# Rattus norvegicus Smpd2 (Sphingomyelin phosphodiesterase 2)

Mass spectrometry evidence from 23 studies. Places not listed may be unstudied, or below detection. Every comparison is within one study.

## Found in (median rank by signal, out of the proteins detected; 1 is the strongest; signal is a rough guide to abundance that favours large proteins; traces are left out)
- cultured neuronal cells | no. 1000 of 6300 (1 study)
- glomerulus | no. 2000 of 6200 (1 study)
- thymus | no. 1700 of 3800 (1 study)
- biotube graft | no. 1100 of 1600 (1 study)
- kidney tubules | no. 2200 of 5900 (1 study)
- NR8383 cells | no. 2300 of 6000 (1 study)
- oligodendrocyte precursor cells | no. 2000 of 3400 (1 study)
- INS-1 832/13 cells | no. 2000 of 3200 (1 study)
- hippocampus | no. 2700 of 5600 (5 studies, 2000 to 5600)
- prostate | no. 2200 of 3900 (1 study)
- INS-1E cells | no. 3600 of 10000 (1 study)
- bone marrow mesenchymal stromal cells | no. 3300 of 7300 (1 study)
- frontal cortex | no. 3600 of 6700 (1 study)
- INS-1 cells | no. 3200 of 5000 (1 study)
- kidney | no. 4000 of 7300 (3 studies, 3500 to 4000)
- heart | no. 3900 of 6500 (2 studies, 3400 to 4400)
- testis | no. 3900 of 5600 (1 study)
- neurointermediate lobe of pituitary | no. 4900 of 7800 (1 study)

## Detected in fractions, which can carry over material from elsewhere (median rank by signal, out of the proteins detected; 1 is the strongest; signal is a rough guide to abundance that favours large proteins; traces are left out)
- INS-1E cells, membranes | no. 2000 of 9300 (1 study)

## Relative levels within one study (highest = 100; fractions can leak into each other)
- fractions of INS-1E cells: membranes 100, whole 42, nucleus 23

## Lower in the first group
- ZSF1 obese HFpEF vs WKY control [liver of rats]: 2.2× (n=5)

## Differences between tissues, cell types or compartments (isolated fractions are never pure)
- membrane fraction vs total lysate [Rattus norvegicus INS-1E cells]: 1.9× higher (n=3)
- nucleus vs total lysate [Rattus norvegicus INS-1E cells]: 1.9× lower (n=3)